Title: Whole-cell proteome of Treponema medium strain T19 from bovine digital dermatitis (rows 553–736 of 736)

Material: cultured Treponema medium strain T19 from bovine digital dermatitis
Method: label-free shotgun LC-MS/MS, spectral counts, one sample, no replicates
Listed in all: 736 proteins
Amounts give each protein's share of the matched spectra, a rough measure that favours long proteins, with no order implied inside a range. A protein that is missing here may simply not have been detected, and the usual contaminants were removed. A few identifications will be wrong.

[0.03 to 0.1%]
{"gene name": "accD", "protein": "Acetyl-coenzyme A carboxylase carboxyl transferase subunit beta"}
{"gene name": "alaS", "protein": "Alanine--tRNA ligase"}
{"gene name": "argI", "protein": "Ornithine carbamoyltransferase"}
{"gene name": "cheR", "protein": "CheR methyltransferase, SAM binding domain protein"}
{"gene name": "FUT82_08610", "protein": "DegT/DnrJ/EryC1/StrS family aminotransferase"}
{"gene name": "FUT82_15570", "protein": "Uncharacterized protein"}
{"gene name": "gltX", "protein": "Glutamate--tRNA ligase"}
{"gene name": "gpmA", "protein": "2,3-bisphosphoglycerate-dependent phosphoglycerate mutase"}
{"gene name": "groS", "protein": "Co-chaperonin GroES"}
{"gene name": "HMPREF9195_00033", "protein": "Simple sugar transport system permease"}
{"gene name": "HMPREF9195_00084", "protein": "Uncharacterized protein"}
{"gene name": "HMPREF9195_00220", "protein": "Aldose 1-epimerase"}
{"gene name": "HMPREF9195_00280", "protein": "Glucose-1-phosphate thymidylyltransferase"}
{"gene name": "HMPREF9195_00307", "protein": "Inner membrane protein YbhL"}
{"gene name": "HMPREF9195_00387", "protein": "Uncharacterized protein"}
{"gene name": "HMPREF9195_00425", "protein": "Methyl-accepting transducer domain-containing protein"}
{"gene name": "HMPREF9195_00511", "protein": "Uncharacterized protein"}
{"gene name": "HMPREF9195_00541", "protein": "Single-stranded-DNA-specific exonuclease RecJ"}
{"gene name": "HMPREF9195_00577", "protein": "GrdX protein"}
{"gene name": "HMPREF9195_00579", "protein": "Uncharacterized protein"}
{"gene name": "HMPREF9195_00597", "protein": "WecB/TagA/CpsF family glycosyl transferase"}
{"gene name": "HMPREF9195_00671", "protein": "Dinitrogenase iron-molybdenum cofactor biosynthesis domain-containing protein"}
{"gene name": "HMPREF9195_00676", "protein": "Peptidase U32 collagenase domain-containing protein"}
{"gene name": "HMPREF9195_00726", "protein": "3-oxoacyl-[acyl-carrier-protein] reductase"}
{"gene name": "HMPREF9195_00751", "protein": "Ig-like domain-containing protein"}
{"gene name": "HMPREF9195_00764", "protein": "Tetratricopeptide repeat protein"}
{"gene name": "HMPREF9195_00765", "protein": "TraB family protein"}
{"gene name": "HMPREF9195_00815", "protein": "SPOR domain-containing protein"}
{"gene name": "HMPREF9195_00831", "protein": "ATPase AAA-type core domain-containing protein"}
{"gene name": "HMPREF9195_00878", "protein": "Probable queuosine precursor transporter"}
{"gene name": "HMPREF9195_00910", "protein": "FAD-binding FR-type domain-containing protein"}
{"gene name": "HMPREF9195_00940", "protein": "4Fe-4S ferredoxin-type domain-containing protein"}
{"gene name": "HMPREF9195_01129", "protein": "Extracellular solute-binding protein"}
{"gene name": "HMPREF9195_01144", "protein": "B3/B4 tRNA-binding domain-containing protein"}
{"gene name": "HMPREF9195_01249", "protein": "CstA N-terminal domain-containing protein"}
{"gene name": "HMPREF9195_01268", "protein": "Oligopeptide transport system permease protein OppC"}
{"gene name": "HMPREF9195_01290", "protein": "Uncharacterized protein"}
{"gene name": "HMPREF9195_01334", "protein": "Serine/threonine protein kinase"}
{"gene name": "HMPREF9195_01350", "protein": "PEGA domain-containing protein"}
{"gene name": "HMPREF9195_01370", "protein": "Glucose-1-phosphate adenylyltransferase"}
{"gene name": "HMPREF9195_01385", "protein": "N-acetylglucosamine-6-phosphate deacetylase"}
{"gene name": "HMPREF9195_01390", "protein": "protein acetyllysine N-acetyltransferase"}
{"gene name": "HMPREF9195_01420", "protein": "Tetratricopeptide repeat protein"}
{"gene name": "HMPREF9195_01565", "protein": "Motility protein A"}
{"gene name": "HMPREF9195_01580", "protein": "Uncharacterized protein"}
{"gene name": "HMPREF9195_01651", "protein": "Beta-galactosidase"}
{"gene name": "HMPREF9195_01694", "protein": "HTH asnC-type domain-containing protein"}
{"gene name": "HMPREF9195_01695", "protein": "Aminotransferase"}
{"gene name": "HMPREF9195_01708", "protein": "Lipoprotein"}
{"gene name": "HMPREF9195_01857", "protein": "Glutamyl-tRNA(Gln) amidotransferase subunit C"}
{"gene name": "HMPREF9195_01908", "protein": "exo-alpha-sialidase"}
{"gene name": "HMPREF9195_01963", "protein": "Methicillin resistance protein"}
{"gene name": "HMPREF9195_01967", "protein": "Uncharacterized protein"}
{"gene name": "HMPREF9195_01970", "protein": "L-serine dehydratase"}
{"gene name": "HMPREF9195_02076", "protein": "Peptidase M16C associated domain-containing protein"}
{"gene name": "HMPREF9195_02233", "protein": "ABC3 transporter permease protein domain-containing protein"}
{"gene name": "HMPREF9195_02234", "protein": "FMN-binding domain-containing protein"}
{"gene name": "HMPREF9195_02328", "protein": "Uncharacterized protein"}
{"gene name": "HMPREF9195_02370", "protein": "TatD family hydrolase"}
{"gene name": "pyrB", "protein": "Aspartate carbamoyltransferase"}
{"gene name": "pyrE", "protein": "Orotate phosphoribosyltransferase"}
{"gene name": "rex", "protein": "Redox-sensing transcriptional repressor Rex"}
{"gene name": "rplB", "protein": "Large ribosomal subunit protein uL2"}
{"gene name": "rpmE", "protein": "Large ribosomal subunit protein bL31"}
{"gene name": "rpsK", "protein": "Small ribosomal subunit protein uS11"}
{"gene name": "rsmH", "protein": "Ribosomal RNA small subunit methyltransferase H"}
{"gene name": "ruvB", "protein": "Holliday junction branch migration complex subunit RuvB"}
{"gene name": "TPHV1_420004", "protein": "Polysaccharide deacetylase"}

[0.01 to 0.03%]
{"symbol": "apt", "protein name": "Adenine phosphoribosyltransferase"}
{"symbol": "arcA", "protein name": "Arginine deiminase"}
{"symbol": "argS", "protein name": "Arginine--tRNA ligase"}
{"symbol": "asnS", "protein name": "Asparagine--tRNA ligase"}
{"symbol": "cheX", "protein name": "Chemotaxis protein CheX"}
{"symbol": "clpX", "protein name": "ATP-dependent Clp protease ATP-binding subunit ClpX"}
{"symbol": "crt", "protein name": "3-hydroxybutyryl-CoA dehydratase"}
{"symbol": "dacA", "protein name": "Diadenylate cyclase"}
{"symbol": "ffh", "protein name": "Signal recognition particle protein"}
{"symbol": "FUT82_04210", "protein name": "ABC transporter, ATP-binding protein"}
{"symbol": "FUT82_07425", "protein name": "Uncharacterized protein"}
{"symbol": "FUT82_12410", "protein name": "Methyl-accepting chemotaxis protein"}
{"symbol": "HMPREF9195_00034", "protein name": "Simple sugar transport system permease"}
{"symbol": "HMPREF9195_00077", "protein name": "AMP-activated protein kinase glycogen-binding domain-containing protein"}
{"symbol": "HMPREF9195_00106", "protein name": "Uncharacterized protein"}
{"symbol": "HMPREF9195_00146", "protein name": "Flagellar hook-associated protein 1"}
{"symbol": "HMPREF9195_00169", "protein name": "Cytidine deaminase"}
{"symbol": "HMPREF9195_00210", "protein name": "Trk system potassium uptake protein TrkA"}
{"symbol": "HMPREF9195_00225", "protein name": "V-type ATPase, D subunit"}
{"symbol": "HMPREF9195_00233", "protein name": "Uncharacterized protein"}
{"symbol": "HMPREF9195_00264", "protein name": "dTDP-glucose 4,6-dehydratase"}
{"symbol": "HMPREF9195_00265", "protein name": "Glycosyltransferase subfamily 4-like N-terminal domain-containing protein"}
{"symbol": "HMPREF9195_00275", "protein name": "4-alpha-L-fucosyltransferase"}
{"symbol": "HMPREF9195_00277", "protein name": "DegT/DnrJ/EryC1/StrS aminotransferase family protein"}
{"symbol": "HMPREF9195_00278", "protein name": "ATP-grasp domain-containing protein"}
{"symbol": "HMPREF9195_00279", "protein name": "TDP-4-keto-6-deoxy-D-glucose transaminase"}
{"symbol": "HMPREF9195_00295", "protein name": "P-type Zn(2+) transporter"}
{"symbol": "HMPREF9195_00373", "protein name": "DUF4015 domain-containing protein"}
{"symbol": "HMPREF9195_00376", "protein name": "Thioredoxin reductase"}
{"symbol": "HMPREF9195_00380", "protein name": "RRM domain-containing protein"}
{"symbol": "HMPREF9195_00402", "protein name": "Uncharacterized protein TP-0789 domain-containing protein"}
{"symbol": "HMPREF9195_00424", "protein name": "Transcriptional coactivator p15 (PC4) C-terminal domain-containing protein"}
{"symbol": "HMPREF9195_00444", "protein name": "Beta-hydroxyacyl-(Acyl-carrier-protein) dehydratase FabZ"}
{"symbol": "HMPREF9195_00516", "protein name": "RNA helicase"}
{"symbol": "HMPREF9195_00580", "protein name": "YbaK/aminoacyl-tRNA synthetase-associated domain-containing protein"}
{"symbol": "HMPREF9195_00713", "protein name": "AMP-dependent synthetase/ligase domain-containing protein"}
{"symbol": "HMPREF9195_00903", "protein name": "DUF4097 domain-containing protein"}
{"symbol": "HMPREF9195_00933", "protein name": "Replication-associated recombination protein A"}
{"symbol": "HMPREF9195_00989", "protein name": "Pseudouridine synthase"}
{"symbol": "HMPREF9195_01020", "protein name": "MobA-like NTP transferase domain-containing protein"}
{"symbol": "HMPREF9195_01028", "protein name": "Lipoprotein"}
{"symbol": "HMPREF9195_01036", "protein name": "Efflux transporter, RND family, MFP subunit"}
{"symbol": "HMPREF9195_01108", "protein name": "TIGR00255 family protein"}
{"symbol": "HMPREF9195_01118", "protein name": "BIG2 domain-containing protein"}
{"symbol": "HMPREF9195_01154", "protein name": "Lipoprotein"}
{"symbol": "HMPREF9195_01178", "protein name": "Cysteine desulfurase"}
{"symbol": "HMPREF9195_01228", "protein name": "Coenzyme F420:L-glutamate ligase-like domain-containing protein"}
{"symbol": "HMPREF9195_01233", "protein name": "HD-GYP domain-containing protein"}
{"symbol": "HMPREF9195_01243", "protein name": "Isochorismatase-like domain-containing protein"}
{"symbol": "HMPREF9195_01247", "protein name": "Tetratricopeptide repeat protein"}
{"symbol": "HMPREF9195_01263", "protein name": "ZinT domain-containing protein"}
{"symbol": "HMPREF9195_01285", "protein name": "Uncharacterized protein"}
{"symbol": "HMPREF9195_01311", "protein name": "Solute-binding protein family 3/N-terminal domain-containing protein"}
{"symbol": "HMPREF9195_01325", "protein name": "adenosylhomocysteine nucleosidase"}
{"symbol": "HMPREF9195_01430", "protein name": "Sodium ion-translocating decarboxylase, beta subunit"}
{"symbol": "HMPREF9195_01442", "protein name": "GDP-mannose pyrophosphatase"}
{"symbol": "HMPREF9195_01455", "protein name": "Methionine--tRNA ligase"}
{"symbol": "HMPREF9195_01458", "protein name": "PhoU domain-containing protein"}
{"symbol": "HMPREF9195_01468", "protein name": "Aromatic amino acid beta-eliminating lyase/threonine aldolase domain-containing protein"}
{"symbol": "HMPREF9195_01478", "protein name": "Uncharacterized protein"}
{"symbol": "HMPREF9195_01482", "protein name": "DUF4468 domain-containing protein"}
{"symbol": "HMPREF9195_01495", "protein name": "DJ-1 family protein"}
{"symbol": "HMPREF9195_01498", "protein name": "Outer membrane lipoprotein BamD-like domain-containing protein"}
{"symbol": "HMPREF9195_01502", "protein name": "Outer membrane lipoprotein BamD-like domain-containing protein"}
{"symbol": "HMPREF9195_01503", "protein name": "Glutamine-dependent NAD(+) synthetase"}
{"symbol": "HMPREF9195_01521", "protein name": "Mannose-6-phosphate isomerase, class I"}
{"symbol": "HMPREF9195_01689", "protein name": "UDP-4-keto-6-deoxy-N-acetylglucosamine 4-aminotransferase"}
{"symbol": "HMPREF9195_01697", "protein name": "Oligopeptide/dipeptide ABC transporter, ATP-binding protein domain"}
{"symbol": "HMPREF9195_01759", "protein name": "Tetratricopeptide repeat protein"}
{"symbol": "HMPREF9195_01813", "protein name": "peptidoglycan glycosyltransferase"}
{"symbol": "HMPREF9195_01814", "protein name": "CMP/dCMP-type deaminase domain-containing protein"}
{"symbol": "HMPREF9195_01870", "protein name": "Xanthine/uracil/vitamin C permease"}
{"symbol": "HMPREF9195_01898", "protein name": "WD40 repeat domain-containing protein"}
{"symbol": "HMPREF9195_01907", "protein name": "AAA+ ATPase domain-containing protein"}
{"symbol": "HMPREF9195_01958", "protein name": "Bacterial surface antigen (D15) domain-containing protein"}
{"symbol": "HMPREF9195_01975", "protein name": "YARHG domain-containing protein"}
{"symbol": "HMPREF9195_01994", "protein name": "N-acetyltransferase domain-containing protein"}
{"symbol": "HMPREF9195_01995", "protein name": "HD/PDEase domain-containing protein"}
{"symbol": "HMPREF9195_01998", "protein name": "Solute-binding protein family 5 domain-containing protein"}
{"symbol": "HMPREF9195_02019", "protein name": "Tetratricopeptide repeat protein"}
{"symbol": "HMPREF9195_02021", "protein name": "Glycoside hydrolase family 3 N-terminal domain-containing protein"}
{"symbol": "HMPREF9195_02052", "protein name": "ABC transporter domain-containing protein"}
{"symbol": "HMPREF9195_02091", "protein name": "Uncharacterized protein"}
{"symbol": "HMPREF9195_02119", "protein name": "Glycine/sarcosine/betaine reductase complex component A"}
{"symbol": "HMPREF9195_02188", "protein name": "Metallo-beta-lactamase domain-containing protein"}
{"symbol": "HMPREF9195_02213", "protein name": "PASTA domain-containing protein"}
{"symbol": "HMPREF9195_02221", "protein name": "Alanine--tRNA ligase"}
{"symbol": "HMPREF9195_02240", "protein name": "34 kDa membrane antigen"}
{"symbol": "HMPREF9195_02251", "protein name": "Flagellum-specific ATP synthase"}
{"symbol": "HMPREF9195_02267", "protein name": "Outer membrane lipoprotein carrier protein LolA"}
{"symbol": "HMPREF9195_02274", "protein name": "Thiol reductant ABC exporter, CydC subunit"}
{"symbol": "HMPREF9195_02275", "protein name": "Uncharacterized protein"}
{"symbol": "HNP76_000622", "protein name": "phosphoenolpyruvate mutase"}
{"symbol": "ileS", "protein name": "Isoleucine--tRNA ligase"}
{"symbol": "mglC", "protein name": "Galactoside ABC transporter permease"}
{"symbol": "murA", "protein name": "UDP-N-acetylglucosamine 1-carboxyvinyltransferase"}
{"symbol": "mutL", "protein name": "DNA mismatch repair protein MutL"}
{"symbol": "ndk", "protein name": "Nucleoside diphosphate kinase"}
{"symbol": "rplA", "protein name": "Large ribosomal subunit protein uL1"}
{"symbol": "rplC", "protein name": "Large ribosomal subunit protein uL3"}
{"symbol": "rplP", "protein name": "Large ribosomal subunit protein uL16"}
{"symbol": "rplS", "protein name": "Large ribosomal subunit protein bL19"}
{"symbol": "rpmF", "protein name": "Large ribosomal subunit protein bL32"}
{"symbol": "rpmJ", "protein name": "Large ribosomal subunit protein bL36"}
{"symbol": "rpsD", "protein name": "Small ribosomal subunit protein uS4"}
{"symbol": "rpsL", "protein name": "Small ribosomal subunit protein uS12"}
{"symbol": "rpsZ", "protein name": "Small ribosomal subunit protein uS14"}
{"symbol": "sudA", "protein name": "NADPH-dependent glutamate synthase"}
{"symbol": "thyX", "protein name": "Flavin-dependent thymidylate synthase"}
{"symbol": "TPE_0422", "protein name": "Endoribonuclease L-PSP"}
{"symbol": "TPE_1245", "protein name": "(Fe-S)-binding protein"}
{"symbol": "TPE_2287", "protein name": "Uncharacterized protein"}
{"symbol": "TPE_2685", "protein name": "ATPase AAA"}
{"symbol": "TPHV1_20129", "protein name": "OmpA family protein"}
{"symbol": "ygeW", "protein name": "Knotted carbamoyltransferase YgeW"}
{"symbol": "ygeY", "protein name": "Putative peptidase"}